## Glycine max C6SVE9 (Uncharacterized protein)

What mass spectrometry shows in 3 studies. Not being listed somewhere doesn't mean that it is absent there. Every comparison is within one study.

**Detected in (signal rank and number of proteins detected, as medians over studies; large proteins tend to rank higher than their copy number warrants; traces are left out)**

seed	#700 of 3500 (1 study)
leaf	#1600 of 7200 (1 study)
alternative protein food	#1600 of 4300 (1 study)